Znf827 (Zinc finger protein 827), Mus musculus

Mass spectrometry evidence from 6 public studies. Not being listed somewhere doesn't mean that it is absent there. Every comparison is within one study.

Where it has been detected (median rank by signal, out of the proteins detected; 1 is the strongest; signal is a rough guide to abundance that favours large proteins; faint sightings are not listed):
IMG microglial cells  rank 5000 of 7300 (1 study)

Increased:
FOXK1 overexpression vs empty vector, both activated with CD3/CD28 for 48 h — primary CD4+ T cells from mice transduced with a Foxk1 vector vs primary CD4+ T cells from mice transduced with an empty vector — 1.6-fold (n=4)
CD3/CD28 activation for 24 h vs non-stimulated, empty vector — primary CD4+ T cells from mice transduced with an empty vector — quantified only in Control 24 h (n=4)
CD3/CD28 activation for 48 h vs non-stimulated, empty vector — primary CD4+ T cells from mice transduced with an empty vector — quantified only in Control 48 h (n=4)
wild-type C. rodentium-attached cells (6 dpi) vs uninfected — EpCAM+ colonic epithelial cells sorted from distal colon of C57BL/6 mice — 1.4-fold (n=3)
CRM12 C. rodentium-attached cells (6 dpi) vs uninfected — EpCAM+ colonic epithelial cells sorted from distal colon of C57BL/6 mice — 1.5-fold (n=3)

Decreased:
C. rodentium-attached vs non-attached cells, wild-type infection at 6 dpi — EpCAM+ colonic epithelial cells sorted from distal colon of C57BL/6 mice — 1.4-fold (n=3)
round spermatids vs late diplotene spermatocytes — sorted male germ cells from mouse testis — 1.6-fold (n=3)

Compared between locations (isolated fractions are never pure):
nucleus vs whole cell input — mouse neural stem cells — 2.8-fold higher (n=4)

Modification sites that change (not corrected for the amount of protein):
S145 phosphorylation (Q505G8): HBSS starvation (1 h) vs fed DMEM, in ULK1-re-expressing cells — ULK1/ULK2 double knockout mouse embryonic fibroblasts — 1.7-fold higher (n=5)